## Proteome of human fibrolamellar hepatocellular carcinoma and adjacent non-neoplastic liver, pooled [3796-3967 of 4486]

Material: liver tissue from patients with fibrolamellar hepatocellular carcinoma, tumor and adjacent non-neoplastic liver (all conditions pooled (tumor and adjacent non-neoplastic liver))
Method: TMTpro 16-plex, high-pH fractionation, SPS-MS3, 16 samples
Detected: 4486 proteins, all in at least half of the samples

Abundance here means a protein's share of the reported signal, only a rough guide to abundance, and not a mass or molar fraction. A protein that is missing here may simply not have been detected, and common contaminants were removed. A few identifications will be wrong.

{"Symbol": "CYBA", "Protein": "Cytochrome b-245 light chain", "Share (ppm)": 12, "Detected in": "16/16"}
{"Symbol": "PPFIBP2", "Protein": "Liprin-beta-2", "Share (ppm)": 12, "Detected in": "16/16"}
{"Symbol": "SYVN1", "Protein": "E3 ubiquitin-protein ligase synoviolin", "Share (ppm)": 12, "Detected in": "16/16"}
{"Symbol": "RRM1", "Protein": "Ribonucleoside-diphosphate reductase large subunit", "Share (ppm)": 12, "Detected in": "16/16"}
{"Symbol": "GNAI1", "Protein": "Guanine nucleotide-binding protein G(i) subunit alpha-1", "Share (ppm)": 12, "Detected in": "16/16"}
{"Symbol": "ACTR1B", "Protein": "Beta-centractin", "Share (ppm)": 12, "Detected in": "16/16"}
{"Symbol": "EPPK1", "Protein": "Epiplakin", "Share (ppm)": 12, "Detected in": "16/16"}
{"Symbol": "TM7SF2", "Protein": "Delta(14)-sterol reductase TM7SF2", "Share (ppm)": 12, "Detected in": "16/16"}
{"Symbol": "PUM1", "Protein": "Pumilio homolog 1", "Share (ppm)": 12, "Detected in": "16/16"}
{"Symbol": "TOMM34", "Protein": "Mitochondrial import receptor subunit TOM34", "Share (ppm)": 12, "Detected in": "16/16"}
{"Symbol": "ITGA5", "Protein": "Integrin alpha-5", "Share (ppm)": 12, "Detected in": "16/16"}
{"Symbol": "OIT3", "Protein": "Oncoprotein-induced transcript 3 protein", "Share (ppm)": 12, "Detected in": "16/16"}
{"Symbol": "FMNL2", "Protein": "Formin-like protein 2", "Share (ppm)": 12, "Detected in": "16/16"}
{"Symbol": "RRS1", "Protein": "Ribosome biogenesis regulatory protein homolog", "Share (ppm)": 12, "Detected in": "16/16"}
{"Symbol": "CALCOCO2", "Protein": "Calcium-binding and coiled-coil domain-containing protein 2", "Share (ppm)": 12, "Detected in": "16/16"}
{"Symbol": "EIF4G3", "Protein": "Eukaryotic translation initiation factor 4 gamma 3", "Share (ppm)": 12, "Detected in": "16/16"}
{"Symbol": "DTD1", "Protein": "D-aminoacyl-tRNA deacylase 1", "Share (ppm)": 12, "Detected in": "16/16"}
{"Symbol": "FKBP10", "Protein": "Peptidyl-prolyl cis-trans isomerase FKBP10", "Share (ppm)": 12, "Detected in": "16/16"}
{"Symbol": "SMARCA2/SMARCA4", "Protein": "SWI/SNF-related matrix-associated actin-dependent regulator of chromatin subfamily A member 2", "Share (ppm)": 12, "Detected in": "16/16"}
{"Symbol": "UBQLN2", "Protein": "Ubiquilin-2", "Share (ppm)": 12, "Detected in": "16/16"}
{"Symbol": "MTRR", "Protein": "Methionine synthase reductase", "Share (ppm)": 12, "Detected in": "16/16"}
{"Symbol": "ARPIN", "Protein": "Arpin", "Share (ppm)": 12, "Detected in": "16/16"}
{"Symbol": "SNX17", "Protein": "Sorting nexin-17", "Share (ppm)": 12, "Detected in": "16/16"}
{"Symbol": "AVL9", "Protein": "Late secretory pathway protein AVL9 homolog", "Share (ppm)": 12, "Detected in": "16/16"}
{"Symbol": "CPNE2", "Protein": "Copine-2", "Share (ppm)": 12, "Detected in": "16/16"}
{"Symbol": "SREK1", "Protein": "Splicing regulatory glutamine/lysine-rich protein 1", "Share (ppm)": 12, "Detected in": "16/16"}
{"Symbol": "PDSS2", "Protein": "All trans-polyprenyl-diphosphate synthase PDSS2", "Share (ppm)": 12, "Detected in": "16/16"}
{"Symbol": "GSTM2", "Protein": "Glutathione S-transferase Mu 2", "Share (ppm)": 12, "Detected in": "16/16"}
{"Symbol": "IGLV1-47/IGLV1-44", "Protein": "Immunoglobulin lambda variable 1-47", "Share (ppm)": 11, "Detected in": "16/16"}
{"Symbol": "RNF170", "Protein": "E3 ubiquitin-protein ligase RNF170", "Share (ppm)": 11, "Detected in": "16/16"}
{"Symbol": "CDKN2AIP", "Protein": "CDKN2A-interacting protein", "Share (ppm)": 11, "Detected in": "16/16"}
{"Symbol": "DAP", "Protein": "Death-associated protein 1", "Share (ppm)": 11, "Detected in": "16/16"}
{"Symbol": "FCN1", "Protein": "Ficolin-1", "Share (ppm)": 11, "Detected in": "16/16"}
{"Symbol": "JMJD1C", "Protein": "Probable JmjC domain-containing histone demethylation protein 2C", "Share (ppm)": 11, "Detected in": "16/16"}
{"Symbol": "MAP4K4", "Protein": "Mitogen-activated protein kinase kinase kinase kinase 4", "Share (ppm)": 11, "Detected in": "16/16"}
{"Symbol": "EML3", "Protein": "Echinoderm microtubule-associated protein-like 3", "Share (ppm)": 11, "Detected in": "16/16"}
{"Symbol": "MAEA", "Protein": "E3 ubiquitin-protein transferase MAEA", "Share (ppm)": 11, "Detected in": "16/16"}
{"Symbol": "RPS4Y2", "Protein": "Small ribosomal subunit protein eS4, Y isoform 2", "Share (ppm)": 11, "Detected in": "16/16"}
{"Symbol": "NCK1", "Protein": "SH2/SH3 adapter protein NCK1", "Share (ppm)": 11, "Detected in": "16/16"}
{"Symbol": "SEC11A", "Protein": "Signal peptidase complex catalytic subunit SEC11A", "Share (ppm)": 11, "Detected in": "16/16"}
{"Symbol": "CASP8", "Protein": "Caspase-8", "Share (ppm)": 11, "Detected in": "16/16"}
{"Symbol": "AUP1", "Protein": "Lipid droplet-regulating VLDL assembly factor AUP1", "Share (ppm)": 11, "Detected in": "16/16"}
{"Symbol": "TRIM2/TRIM3", "Protein": "Tripartite motif-containing protein 2", "Share (ppm)": 11, "Detected in": "16/16"}
{"Symbol": "DNAJC25", "Protein": "DnaJ homolog subfamily C member 25", "Share (ppm)": 11, "Detected in": "16/16"}
{"Symbol": "FIP1L1", "Protein": "Pre-mRNA 3'-end-processing factor FIP1", "Share (ppm)": 11, "Detected in": "16/16"}
{"Symbol": "FARP2", "Protein": "FERM, ARHGEF and pleckstrin domain-containing protein 2", "Share (ppm)": 11, "Detected in": "16/16"}
{"Symbol": "INTS3", "Protein": "Integrator complex subunit 3", "Share (ppm)": 11, "Detected in": "16/16"}
{"Symbol": "ABR", "Protein": "Active breakpoint cluster region-related protein", "Share (ppm)": 11, "Detected in": "16/16"}
{"Symbol": "GYG2", "Protein": "Glycogenin-2", "Share (ppm)": 11, "Detected in": "16/16"}
{"Symbol": "RABEPK", "Protein": "Rab9 effector protein with kelch motifs", "Share (ppm)": 11, "Detected in": "16/16"}
{"Symbol": "LMAN2L", "Protein": "VIP36-like protein", "Share (ppm)": 11, "Detected in": "16/16"}
{"Symbol": "CPNE8", "Protein": "Copine-8", "Share (ppm)": 11, "Detected in": "16/16"}
{"Symbol": "TMA7/TMA7B", "Protein": "Translation machinery-associated protein 7", "Share (ppm)": 11, "Detected in": "16/16"}
{"Symbol": "RBM5", "Protein": "RNA-binding protein 5", "Share (ppm)": 11, "Detected in": "16/16"}
{"Symbol": "YIPF3", "Protein": "Protein YIPF3", "Share (ppm)": 11, "Detected in": "16/16"}
{"Symbol": "TSPAN9", "Protein": "Tetraspanin-9", "Share (ppm)": 11, "Detected in": "16/16"}
{"Symbol": "HNF4A", "Protein": "Hepatocyte nuclear factor 4-alpha", "Share (ppm)": 11, "Detected in": "16/16"}
{"Symbol": "SIRPA/SIRPB1", "Protein": "Tyrosine-protein phosphatase non-receptor type substrate 1", "Share (ppm)": 11, "Detected in": "16/16"}
{"Symbol": "SH3BP4", "Protein": "SH3 domain-binding protein 4", "Share (ppm)": 11, "Detected in": "16/16"}
{"Symbol": "RPE", "Protein": "Ribulose-phosphate 3-epimerase", "Share (ppm)": 11, "Detected in": "16/16"}
{"Symbol": "LSM4", "Protein": "U6 snRNA-associated Sm-like protein LSm4", "Share (ppm)": 11, "Detected in": "16/16"}
{"Symbol": "CDH5", "Protein": "Cadherin-5", "Share (ppm)": 11, "Detected in": "16/16"}
{"Symbol": "HABP2", "Protein": "Factor VII-activating protease", "Share (ppm)": 11, "Detected in": "16/16"}
{"Symbol": "MRPL28", "Protein": "Large ribosomal subunit protein bL28m", "Share (ppm)": 11, "Detected in": "16/16"}
{"Symbol": "CDK2/CDK3", "Protein": "Cyclin-dependent kinase 2", "Share (ppm)": 11, "Detected in": "16/16"}
{"Symbol": "COMMD6", "Protein": "COMM domain-containing protein 6", "Share (ppm)": 11, "Detected in": "16/16"}
{"Symbol": "QRSL1", "Protein": "Glutamyl-tRNA(Gln) amidotransferase subunit A, mitochondrial", "Share (ppm)": 11, "Detected in": "16/16"}
{"Symbol": "HEATR5A", "Protein": "HEAT repeat-containing protein 5A", "Share (ppm)": 11, "Detected in": "16/16"}
{"Symbol": "C18orf32", "Protein": "UPF0729 protein C18orf32", "Share (ppm)": 11, "Detected in": "16/16"}
{"Symbol": "MTHFR", "Protein": "Methylenetetrahydrofolate reductase (NADPH)", "Share (ppm)": 11, "Detected in": "16/16"}
{"Symbol": "POLDIP3", "Protein": "Polymerase delta-interacting protein 3", "Share (ppm)": 11, "Detected in": "16/16"}
{"Symbol": "HLA-C", "Protein": "HLA class I histocompatibility antigen, C alpha chain", "Share (ppm)": 11, "Detected in": "16/16"}
{"Symbol": "GADD45GIP1", "Protein": "Large ribosomal subunit protein mL64", "Share (ppm)": 11, "Detected in": "16/16"}
{"Symbol": "FCN2", "Protein": "Ficolin-2", "Share (ppm)": 11, "Detected in": "16/16"}
{"Symbol": "PWP2", "Protein": "Periodic tryptophan protein 2 homolog", "Share (ppm)": 11, "Detected in": "16/16"}
{"Symbol": "KIAA2013", "Protein": "Uncharacterized protein KIAA2013", "Share (ppm)": 11, "Detected in": "16/16"}
{"Symbol": "DAD1", "Protein": "Dolichyl-diphosphooligosaccharide--protein glycosyltransferase subunit DAD1", "Share (ppm)": 11, "Detected in": "16/16"}
{"Symbol": "EMG1", "Protein": "Ribosomal RNA small subunit methyltransferase NEP1", "Share (ppm)": 11, "Detected in": "16/16"}
{"Symbol": "BAZ1B", "Protein": "Tyrosine-protein kinase BAZ1B", "Share (ppm)": 11, "Detected in": "16/16"}
{"Symbol": "TERF2", "Protein": "Telomeric repeat-binding factor 2", "Share (ppm)": 11, "Detected in": "16/16"}
{"Symbol": "KIF3B", "Protein": "Kinesin-like protein KIF3B", "Share (ppm)": 11, "Detected in": "16/16"}
{"Symbol": "PPIP5K2", "Protein": "Inositol hexakisphosphate and diphosphoinositol-pentakisphosphate kinase 2", "Share (ppm)": 11, "Detected in": "16/16"}
{"Symbol": "LIMD1", "Protein": "LIM domain-containing protein 1", "Share (ppm)": 11, "Detected in": "16/16"}
{"Symbol": "CXADR", "Protein": "Coxsackievirus and adenovirus receptor", "Share (ppm)": 11, "Detected in": "16/16"}
{"Symbol": "SIN3A", "Protein": "Paired amphipathic helix protein Sin3a", "Share (ppm)": 11, "Detected in": "16/16"}
{"Symbol": "THOC3", "Protein": "THO complex subunit 3", "Share (ppm)": 11, "Detected in": "16/16"}
{"Symbol": "CHMP7", "Protein": "Charged multivesicular body protein 7", "Share (ppm)": 11, "Detected in": "16/16"}
{"Symbol": "SASH3", "Protein": "SAM and SH3 domain-containing protein 3", "Share (ppm)": 11, "Detected in": "16/16"}
{"Symbol": "HSPA14", "Protein": "Heat shock 70 kDa protein 14", "Share (ppm)": 10, "Detected in": "16/16"}
{"Symbol": "GOSR2", "Protein": "Golgi SNAP receptor complex member 2", "Share (ppm)": 10, "Detected in": "16/16"}
{"Symbol": "DERL1", "Protein": "Derlin-1", "Share (ppm)": 10, "Detected in": "16/16"}
{"Symbol": "BCCIP", "Protein": "BRCA2 and CDKN1A-interacting protein", "Share (ppm)": 10, "Detected in": "16/16"}
{"Symbol": "RELCH", "Protein": "RAB11-binding protein RELCH", "Share (ppm)": 10, "Detected in": "16/16"}
{"Symbol": "HLA-DPB1", "Protein": "HLA class II histocompatibility antigen, DP beta 1 chain", "Share (ppm)": 10, "Detected in": "16/16"}
{"Symbol": "UEVLD", "Protein": "Ubiquitin-conjugating enzyme E2 variant 3", "Share (ppm)": 10, "Detected in": "16/16"}
{"Symbol": "SPTLC2", "Protein": "Serine palmitoyltransferase 2", "Share (ppm)": 10, "Detected in": "16/16"}
{"Symbol": "BIN2", "Protein": "Bridging integrator 2", "Share (ppm)": 10, "Detected in": "16/16"}
{"Symbol": "NCF2", "Protein": "Neutrophil cytosol factor 2", "Share (ppm)": 10, "Detected in": "16/16"}
{"Symbol": "TRIM56", "Protein": "E3 ubiquitin-protein ligase TRIM56", "Share (ppm)": 10, "Detected in": "16/16"}
{"Symbol": "POLR1A", "Protein": "DNA-directed RNA polymerase I subunit RPA1", "Share (ppm)": 10, "Detected in": "16/16"}
{"Symbol": "IGHV1-18/IGHV1-2", "Protein": "Immunoglobulin heavy variable 1-18", "Share (ppm)": 10, "Detected in": "16/16"}
{"Symbol": "CST3", "Protein": "Cystatin-C", "Share (ppm)": 10, "Detected in": "16/16"}
{"Symbol": "DNAJB9", "Protein": "DnaJ homolog subfamily B member 9", "Share (ppm)": 10, "Detected in": "16/16"}
{"Symbol": "PLBD1", "Protein": "Phospholipase B-like 1", "Share (ppm)": 10, "Detected in": "16/16"}
{"Symbol": "RRP1B", "Protein": "Ribosomal RNA processing protein 1 homolog B", "Share (ppm)": 10, "Detected in": "16/16"}
{"Symbol": "UBFD1", "Protein": "Ubiquitin domain-containing protein UBFD1", "Share (ppm)": 10, "Detected in": "16/16"}
{"Symbol": "IGHV2-70D", "Protein": "Immunoglobulin heavy variable 2-70D", "Share (ppm)": 10, "Detected in": "16/16"}
{"Symbol": "ZC3H11A", "Protein": "Zinc finger CCCH domain-containing protein 11A", "Share (ppm)": 10, "Detected in": "16/16"}
{"Symbol": "PDE4B/PDE4C/PDE4A", "Protein": "3',5'-cyclic-AMP phosphodiesterase 4B", "Share (ppm)": 10, "Detected in": "16/16"}
{"Symbol": "ARFRP1", "Protein": "ADP-ribosylation factor-related protein 1", "Share (ppm)": 10, "Detected in": "16/16"}
{"Symbol": "PCSK6", "Protein": "Proprotein convertase subtilisin/kexin type 6", "Share (ppm)": 10, "Detected in": "16/16"}
{"Symbol": "MRPL58", "Protein": "Large ribosomal subunit protein mL62", "Share (ppm)": 10, "Detected in": "16/16"}
{"Symbol": "EBNA1BP2", "Protein": "Probable rRNA-processing protein EBP2", "Share (ppm)": 10, "Detected in": "16/16"}
{"Symbol": "ROMO1", "Protein": "Reactive oxygen species modulator 1", "Share (ppm)": 10, "Detected in": "16/16"}
{"Symbol": "SRCIN1", "Protein": "SRC kinase signaling inhibitor 1", "Share (ppm)": 10, "Detected in": "16/16"}
{"Symbol": "TRAPPC12", "Protein": "Trafficking protein particle complex subunit 12", "Share (ppm)": 10, "Detected in": "16/16"}
{"Symbol": "NFIA", "Protein": "Nuclear factor 1 A-type", "Share (ppm)": 10, "Detected in": "16/16"}
{"Symbol": "TRIM33", "Protein": "E3 ubiquitin-protein ligase TRIM33", "Share (ppm)": 10, "Detected in": "16/16"}
{"Symbol": "SLC43A1", "Protein": "Large neutral amino acids transporter small subunit 3", "Share (ppm)": 10, "Detected in": "16/16"}
{"Symbol": "CPSF2", "Protein": "Cleavage and polyadenylation specificity factor subunit 2", "Share (ppm)": 10, "Detected in": "16/16"}
{"Symbol": "BIRC6", "Protein": "Dual E2 ubiquitin-conjugating enzyme/E3 ubiquitin-protein ligase BIRC6", "Share (ppm)": 10, "Detected in": "16/16"}
{"Symbol": "EXOSC3", "Protein": "Exosome complex component RRP40", "Share (ppm)": 10, "Detected in": "16/16"}
{"Symbol": "FRK", "Protein": "Tyrosine-protein kinase FRK", "Share (ppm)": 10, "Detected in": "16/16"}
{"Symbol": "VPS53", "Protein": "Vacuolar protein sorting-associated protein 53 homolog", "Share (ppm)": 10, "Detected in": "16/16"}
{"Symbol": "CYFIP2", "Protein": "Cytoplasmic FMR1-interacting protein 2", "Share (ppm)": 10, "Detected in": "16/16"}
{"Symbol": "ADAM10", "Protein": "Disintegrin and metalloproteinase domain-containing protein 10", "Share (ppm)": 10, "Detected in": "16/16"}
{"Symbol": "EHBP1L1", "Protein": "EH domain-binding protein 1-like protein 1", "Share (ppm)": 10, "Detected in": "16/16"}
{"Symbol": "GABPA", "Protein": "GA-binding protein alpha chain", "Share (ppm)": 9.9, "Detected in": "16/16"}
{"Symbol": "MRPS16", "Protein": "Small ribosomal subunit protein bS16m", "Share (ppm)": 9.9, "Detected in": "16/16"}
{"Symbol": "MTX3", "Protein": "Metaxin-3", "Share (ppm)": 9.9, "Detected in": "16/16"}
{"Symbol": "ENDOD1", "Protein": "Endonuclease domain-containing 1 protein", "Share (ppm)": 9.9, "Detected in": "16/16"}
{"Symbol": "SRSF9", "Protein": "Serine/arginine-rich splicing factor 9", "Share (ppm)": 9.9, "Detected in": "16/16"}
{"Symbol": "FBXO6", "Protein": "F-box only protein 6", "Share (ppm)": 9.8, "Detected in": "16/16"}
{"Symbol": "CENPF", "Protein": "Centromere protein F", "Share (ppm)": 9.8, "Detected in": "16/16"}
{"Symbol": "PEF1", "Protein": "Peflin", "Share (ppm)": 9.8, "Detected in": "16/16"}
{"Symbol": "UGT2A3", "Protein": "UDP-glucuronosyltransferase 2A3", "Share (ppm)": 9.8, "Detected in": "16/16"}
{"Symbol": "MPG", "Protein": "DNA-3-methyladenine glycosylase", "Share (ppm)": 9.8, "Detected in": "16/16"}
{"Symbol": "CHP1", "Protein": "Calcineurin B homologous protein 1", "Share (ppm)": 9.8, "Detected in": "16/16"}
{"Symbol": "YME1L1", "Protein": "ATP-dependent zinc metalloprotease YME1L1", "Share (ppm)": 9.8, "Detected in": "16/16"}
{"Symbol": "MLXIPL", "Protein": "Carbohydrate-responsive element-binding protein", "Share (ppm)": 9.7, "Detected in": "16/16"}
{"Symbol": "LCLAT1", "Protein": "Lysocardiolipin acyltransferase 1", "Share (ppm)": 9.7, "Detected in": "16/16"}
{"Symbol": "CYRIA", "Protein": "CYFIP-related Rac1 interactor A", "Share (ppm)": 9.7, "Detected in": "16/16"}
{"Symbol": "SLCO1B3/SLCO1B3-SLCO1B7", "Protein": "Solute carrier organic anion transporter family member 1B3", "Share (ppm)": 9.7, "Detected in": "15/16"}
{"Symbol": "KYAT1", "Protein": "Kynurenine--oxoglutarate transaminase 1", "Share (ppm)": 9.6, "Detected in": "16/16"}
{"Symbol": "SLC16A1", "Protein": "Monocarboxylate transporter 1", "Share (ppm)": 9.6, "Detected in": "16/16"}
{"Symbol": "BORCS6", "Protein": "BLOC-1-related complex subunit 6", "Share (ppm)": 9.6, "Detected in": "16/16"}
{"Symbol": "NELFE", "Protein": "Negative elongation factor E", "Share (ppm)": 9.6, "Detected in": "16/16"}
{"Symbol": "CHCHD6", "Protein": "MICOS complex subunit MIC25", "Share (ppm)": 9.6, "Detected in": "16/16"}
{"Symbol": "STX5", "Protein": "Syntaxin-5", "Share (ppm)": 9.6, "Detected in": "16/16"}
{"Symbol": "XAB2", "Protein": "Pre-mRNA-splicing factor SYF1", "Share (ppm)": 9.6, "Detected in": "16/16"}
{"Symbol": "MLST8", "Protein": "Target of rapamycin complex subunit LST8", "Share (ppm)": 9.6, "Detected in": "16/16"}
{"Symbol": "CXorf38", "Protein": "Uncharacterized protein CXorf38", "Share (ppm)": 9.6, "Detected in": "16/16"}
{"Symbol": "RBSN", "Protein": "Rabenosyn-5", "Share (ppm)": 9.6, "Detected in": "16/16"}
{"Symbol": "POGZ", "Protein": "Pogo transposable element with ZNF domain", "Share (ppm)": 9.6, "Detected in": "16/16"}
{"Symbol": "ANAPC7", "Protein": "Anaphase-promoting complex subunit 7", "Share (ppm)": 9.5, "Detected in": "16/16"}
{"Symbol": "CPSF1", "Protein": "Cleavage and polyadenylation specificity factor subunit 1", "Share (ppm)": 9.5, "Detected in": "16/16"}
{"Symbol": "NGEF", "Protein": "Ephexin-1", "Share (ppm)": 9.5, "Detected in": "16/16"}
{"Symbol": "LCMT1", "Protein": "Leucine carboxyl methyltransferase 1", "Share (ppm)": 9.5, "Detected in": "16/16"}
{"Symbol": "MSRB3", "Protein": "Methionine-R-sulfoxide reductase B3", "Share (ppm)": 9.5, "Detected in": "16/16"}
{"Symbol": "TOM1L2", "Protein": "TOM1-like protein 2", "Share (ppm)": 9.4, "Detected in": "16/16"}
{"Symbol": "EXOSC6", "Protein": "Exosome complex component MTR3", "Share (ppm)": 9.4, "Detected in": "16/16"}
{"Symbol": "MRPS18B", "Protein": "Small ribosomal subunit protein mS40", "Share (ppm)": 9.4, "Detected in": "16/16"}
{"Symbol": "GSDME", "Protein": "Gasdermin-E", "Share (ppm)": 9.4, "Detected in": "16/16"}
{"Symbol": "SNAPIN", "Protein": "SNARE-associated protein Snapin", "Share (ppm)": 9.4, "Detected in": "16/16"}
{"Symbol": "GNG12", "Protein": "Guanine nucleotide-binding protein G(I)/G(S)/G(O) subunit gamma-12", "Share (ppm)": 9.4, "Detected in": "16/16"}
{"Symbol": "YPEL5", "Protein": "Protein yippee-like 5", "Share (ppm)": 9.4, "Detected in": "16/16"}
{"Symbol": "NDUFC2/NDUFC2-KCTD14", "Protein": "NADH dehydrogenase [ubiquinone] 1 subunit C2", "Share (ppm)": 9.4, "Detected in": "16/16"}
{"Symbol": "TRAPPC4", "Protein": "Trafficking protein particle complex subunit 4", "Share (ppm)": 9.3, "Detected in": "16/16"}
{"Symbol": "CIAO3", "Protein": "Cytosolic iron-sulfur assembly component 3", "Share (ppm)": 9.3, "Detected in": "16/16"}
{"Symbol": "GCC2", "Protein": "GRIP and coiled-coil domain-containing protein 2", "Share (ppm)": 9.3, "Detected in": "16/16"}
{"Symbol": "UNC13B", "Protein": "Protein unc-13 homolog B", "Share (ppm)": 9.3, "Detected in": "16/16"}
{"Symbol": "RAC2", "Protein": "Ras-related C3 botulinum toxin substrate 2", "Share (ppm)": 9.3, "Detected in": "16/16"}